**Sus scrofa CREB1 – cAMP responsive element binding protein 1 [ENSSSCP00000044086.1]**

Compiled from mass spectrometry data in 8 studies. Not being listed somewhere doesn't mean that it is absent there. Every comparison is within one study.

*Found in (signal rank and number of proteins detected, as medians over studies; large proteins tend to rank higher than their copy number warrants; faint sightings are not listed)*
- lung | #1200 of 2800 (2 studies, 530 to 1900)
- pancreas | #2200 of 6500 (2 studies, 2000 to 2400)
- longissimus dorsi muscle | #2000 of 5100 (1 study)
- lung | #2400 of 6100 (1 study)
- airway leukocytes | #1600 of 2400 (1 study)
- pancreatic ductal organoids | #3900 of 8300 (1 study)

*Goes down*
- 6 months vs 0 months old, large-body Lijiang pigs — longissimus dorsi muscle of large-body Lijiang pigs — 2.7× (n=3)